RPAP3 proximity partners in human Flp-In T-REx 293 cells grown with serum (BioID)

RPAP3 fused to the biotin ligase BirA was expressed in human Flp-In T-REx 293 cells. The cells were given biotin so that proteins near the bait became biotinylated, and these proteins were captured on streptavidin and compared with captures from cells expressing BirA fused to EGFP. RPAP3 is a subunit of the R2TP/PAQosome, a chaperone complex that helps assemble RNA polymerase II and other multiprotein complexes.

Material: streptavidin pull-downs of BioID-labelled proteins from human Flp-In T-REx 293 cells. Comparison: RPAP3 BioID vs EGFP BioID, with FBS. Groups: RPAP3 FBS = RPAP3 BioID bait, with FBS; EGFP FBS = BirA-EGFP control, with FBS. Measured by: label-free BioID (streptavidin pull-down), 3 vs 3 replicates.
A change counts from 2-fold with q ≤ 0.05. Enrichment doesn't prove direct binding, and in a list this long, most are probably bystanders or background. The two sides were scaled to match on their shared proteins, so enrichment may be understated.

Of 2329 proteins compared, 180 were enriched.

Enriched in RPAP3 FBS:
gene name	protein	fold
DNAAF10	Dynein axonemal assembly factor 10	680×
UXT	Protein UXT	340×
RPAP3	RNA polymerase II-associated protein 3	250×
ASDURF	ASNSD1 upstream open reading frame protein	110×
PIH1D1	PIH1 domain containing 1	69×
PDRG1	p53 and DNA damage-regulated protein 1	50×
URI1	Unconventional prefoldin RPB5 interactor 1	48×
RPAP2	Putative RNA polymerase II subunit B1 CTD phosphatase RPAP2	35×
PFDN2	Prefoldin subunit 2	24×
PFDN6	Prefoldin subunit 6	14×
WDCP	WD repeat and coiled-coil-containing protein	6.7×
CLN6	Ceroid-lipofuscinosis neuronal protein 6	5.7×
POLR2A	DNA-directed RNA polymerase II subunit RPB1	5.6×
SH3GLB2	Endophilin-B2	5.2×
TANGO6	Transport and Golgi organization protein 6 homolog	5×
ARGLU1	Arginine and glutamate-rich protein 1	4.8×
MDN1	Midasin	4.7×
MYH10	Myosin-10	4.7×
USP19	Ubiquitin carboxyl-terminal hydrolase 19	4.3×
KLHL2	Kelch-like protein 2	3.9×
PCNT	Pericentrin	3.9×
POLR2E	DNA-directed RNA polymerases I, II, and III subunit RPABC1	3.8×
KDELR2	ER lumen protein-retaining receptor 2	3.6×
RUVBL2	RuvB-like 2	3.6×
POLR2H	DNA-directed RNA polymerases I, II, and III subunit RPABC3	3.4×
PYCR2	Pyrroline-5-carboxylate reductase 2	3.3×
PTDSS1	Phosphatidylserine synthase 1	3.3×
DIMT1	Dimethyladenosine transferase	3.2×
H3-3A	Histone H3.3	3.1×
MYO1C	Unconventional myosin-Ic	3.1×
CSTPP1	Centriolar satellite-associated tubulin polyglutamylase complex regulator 1	3×
POLR2B	DNA-directed RNA polymerase II subunit RPB2	3×
CDIPT	CDP-diacylglycerol--inositol 3-phosphatidyltransferase	2.9×
POLR2C	DNA-directed RNA polymerase II subunit RPB3	2.9×
BAG2	BAG family molecular chaperone regulator 2	2.9×
PRKD1	Serine/threonine-protein kinase D1	2.9×
HSP90AB1	Heat shock protein HSP 90-beta	2.8×
PRKDC	DNA-dependent protein kinase catalytic subunit	2.8×
HSP90AA1	Heat shock protein HSP 90-alpha	2.8×
GNPAT	Dihydroxyacetone phosphate acyltransferase	2.7×
EGLN1	Egl nine homolog 1	2.7×
DHCR7	7-dehydrocholesterol reductase	2.7×
CAPN2	Calpain-2 catalytic subunit	2.6×
GYS1	Glycogen [starch] synthase, muscle	2.6×
TUBB6	Tubulin beta-6 chain	2.6×
POLR1A	DNA-directed RNA polymerase	2.6×
SLC25A1	Tricarboxylate transport protein, mitochondrial	2.6×
NUDT19	Acyl-coenzyme A diphosphatase NUDT19	2.6×
CENPV	Centromere protein V	2.6×
TYMS	Thymidylate synthase	2.6×
TTK	Dual specificity protein kinase TTK	2.6×
SLC25A10	Mitochondrial dicarboxylate carrier	2.5×
RAB9A	Ras-related protein Rab-9A	2.5×
TK1	Thymidine kinase, cytosolic	2.5×
ERLIN2	Erlin-2	2.5×
POLR3A	DNA-directed RNA polymerase III subunit RPC1	2.5×
SLC25A17	Peroxisomal membrane protein PMP34	2.5×
RAD50	DNA repair protein RAD50	2.5×
DYNLT1	Dynein light chain Tctex-type 1	2.5×
PCCA	Propionyl-CoA carboxylase alpha chain, mitochondrial	2.5×
PFAS	Phosphoribosylformylglycinamidine synthase	2.5×
RTTN	Rotatin	2.5×
DYNC2H1	Cytoplasmic dynein 2 heavy chain 1	2.4×
VIM	Vimentin	2.4×
KRT8	Keratin, type II cytoskeletal 8	2.4×
ABCB10	ATP-binding cassette sub-family B member 10, mitochondrial	2.4×
LBR	Delta(14)-sterol reductase LBR	2.4×
PYGB	Glycogen phosphorylase, brain form	2.4×
ZMPSTE24	CAAX prenyl protease 1 homolog	2.4×
GLUD1	Glutamate dehydrogenase 1, mitochondrial	2.3×
MPC2	Mitochondrial pyruvate carrier 2	2.3×
DOP1B	Protein DOP1B	2.3×
RPL21	Large ribosomal subunit protein eL21	2.3×
ALG6	Dolichyl pyrophosphate Man9GlcNAc2 alpha-1,3-glucosyltransferase	2.3×
NSA2	Ribosome biogenesis protein NSA2 homolog	2.3×
GEMIN4	Gem (Nuclear organelle) associated protein 4	2.3×
TUBB4B	Tubulin beta-4B chain	2.3×
NUP188	Nucleoporin NUP188	2.3×
HSPA8	Heat shock cognate 71 kDa protein	2.2×
PMPCB	Mitochondrial-processing peptidase subunit beta	2.2×
RPS19	Small ribosomal subunit protein eS19	2.2×
SLC29A1	Equilibrative nucleoside transporter 1	2.2×
KRT18	Keratin, type I cytoskeletal 18	2.1×
TFRC	Transferrin receptor protein 1	2.1×
MYH9	Myosin-9	2.1×
GNA11	Guanine nucleotide-binding protein subunit alpha-11	2.1×
RPL15	Large ribosomal subunit protein eL15	2.1×
TUBB2B	Tubulin beta-2B chain	2.1×
TP53	Cellular tumor antigen p53	2.1×
MYO1D	Unconventional myosin-Id	2.1×
DYNC1H1	Cytoplasmic dynein 1 heavy chain 1	2.1×
YBX1	Y-box-binding protein 1	2.1×
LTN1	E3 ubiquitin-protein ligase listerin	2.1×
RBM34	RNA-binding protein 34	2.1×
RPRD1A	Regulation of nuclear pre-mRNA domain-containing protein 1A	2.1×
PFKL	ATP-dependent 6-phosphofructokinase, liver type	2.1×
RPS8	Small ribosomal subunit protein eS8	2.1×
HSPA1B/HSPA1A	Heat shock 70 kDa protein 1B	2.1×
SRM	Spermidine synthase	2.1×
URB2	Unhealthy ribosome biogenesis protein 2 homolog	2.1×
TUBGCP4	Gamma-tubulin complex component 4	2.1×
POLR1B	DNA-directed RNA polymerase I subunit RPA2	2.1×
NDUFA9	NADH dehydrogenase [ubiquinone] 1 alpha subcomplex subunit 9, mitochondrial	2.1×
WASHC4	WASH complex subunit 4	2×
H3C1/H3-4	Histone H3.1	2×
PCID2	PCI domain-containing protein 2	2×
IPO9	Importin-9	2×
NCAPG2	Condensin-2 complex subunit G2	2×
TBCD	Tubulin-specific chaperone D	2×
SLC2A1	Solute carrier family 2, facilitated glucose transporter member 1	2×
LMF2	Lipase maturation factor 2	2×
DHCR24	Delta(24)-sterol reductase	2×
RPL34	Large ribosomal subunit protein eL34	2×
LPCAT3	Lysophospholipid acyltransferase 5	2×
SSR3	Translocon-associated protein subunit gamma	2×
PDK3	[Pyruvate dehydrogenase (acetyl-transferring)] kinase isozyme 3, mitochondrial	2×

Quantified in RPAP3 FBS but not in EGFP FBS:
gene	name	replicates detected
SNX17	Sorting nexin-17	3/3
RAP1GDS1	Rap1 GTPase-GDP dissociation stimulator 1	3/3
PIGK	GPI-anchor transamidase	3/3
RPL35	Large ribosomal subunit protein uL29	3/3
CFAP298	Cilia- and flagella-associated protein 298	3/3
ARFGEF1	Brefeldin A-inhibited guanine nucleotide-exchange protein 1	3/3
POLR2I	DNA-directed RNA polymerase II subunit RPB9	3/3
ARL8B/ARL8A	ADP-ribosylation factor-like protein 8B	3/3
ARFGEF3	Brefeldin A-inhibited guanine nucleotide-exchange protein 3	3/3
MSMO1	Methylsterol monooxygenase 1	3/3
SLIT2	Slit homolog 2 protein	3/3
UHRF1	E3 ubiquitin-protein ligase UHRF1	3/3
MAP7	Ensconsin	3/3
MED23	Mediator of RNA polymerase II transcription subunit 23	3/3
FH	Fumarate hydratase, mitochondrial	3/3
EIF6	Eukaryotic translation initiation factor 6	3/3
ACAA2	3-ketoacyl-CoA thiolase, mitochondrial	3/3
PYCR1	Pyrroline-5-carboxylate reductase 1, mitochondrial	3/3
DENND4A	C-myc promoter-binding protein	3/3
DCAF13	DDB1- and CUL4-associated factor 13	3/3
POLR2G	DNA-directed RNA polymerase II subunit RPB7	3/3
MLLT11	Protein AF1q	3/3
MRPS18B	Small ribosomal subunit protein mS40	3/3
UTP25	U3 small nucleolar RNA-associated protein 25 homolog	3/3
CDC45	Cell division control protein 45 homolog	3/3
ICMT	Protein-S-isoprenylcysteine O-methyltransferase	3/3
CEP152	Centrosomal protein of 152 kDa	3/3
COLGALT1	Procollagen galactosyltransferase 1	3/3
ATR	Serine/threonine-protein kinase ATR	3/3
EPM2AIP1	EPM2A-interacting protein 1	3/3
ELOVL1	Very long chain fatty acid elongase 1	3/3
NOP53	Ribosome biogenesis protein NOP53	3/3
ULK3	Serine/threonine-protein kinase ULK3	3/3
ZWILCH	Protein zwilch homolog	3/3
PTPN14	Tyrosine-protein phosphatase non-receptor type 14	3/3
RNPEP	Aminopeptidase B	3/3
NDUFS7	NADH dehydrogenase [ubiquinone] iron-sulfur protein 7, mitochondrial	3/3
IMP4	U3 small nucleolar ribonucleoprotein protein IMP4	3/3
AMFR	E3 ubiquitin-protein ligase AMFR	3/3
p14ARF	Tumor suppressor ARF	3/3
PON2	Serum paraoxonase/arylesterase 2	3/3
GTPBP6	Putative GTP-binding protein 6	3/3
ALG10B/ALG10	Dol-P-Glc:Glc(2)Man(9)GlcNAc(2)-PP-Dol alpha-1,2-glucosyltransferase	3/3
ATM	Serine-protein kinase ATM	3/3
TRAPPC8	Trafficking protein particle complex subunit 8	3/3
TIMM21	Mitochondrial import inner membrane translocase subunit Tim21	3/3
TRA2B	Transformer-2 protein homolog beta	3/3
MRPS35	Small ribosomal subunit protein mS35	3/3
KIF20A	Kinesin-like protein KIF20A	3/3
PRKD3	Serine/threonine-protein kinase D3	3/3
RAB12	Ras-related protein Rab-12	3/3
DGAT1	Diacylglycerol O-acyltransferase 1	3/3
SMARCA2	SWI/SNF-related matrix-associated actin-dependent regulator of chromatin subfamily A member 2	3/3
DOLK	Dolichol kinase	3/3
ADGRE5	Adhesion G protein-coupled receptor E5	3/3
COMTD1	Catechol O-methyltransferase domain-containing protein 1	3/3
NF1	Neurofibromin	3/3
ZZEF1	Zinc finger ZZ-type and EF-hand domain-containing protein 1	3/3
SLC25A19	Mitochondrial thiamine pyrophosphate carrier	3/3
EFR3A	Protein EFR3 homolog A	3/3
MELK	Maternal embryonic leucine zipper kinase	3/3
MT1X/MT2A/MT1G	Metallothionein-1X	3/3
NEPRO	Nucleolus and neural progenitor protein	3/3
HERC1	Probable E3 ubiquitin-protein ligase HERC1	3/3

The most enriched proteins are PAQosome subunits: DNAAF10, UXT, PIH1D1, PDRG1, URI1, PFDN2, PFDN6 and the small uORF-encoded protein ASDURF. RPAP2 and the RNA polymerase II subunits POLR2A and POLR2E also rise, which fits the complex's role in polymerase assembly. RPAP3 itself is the overexpressed bait.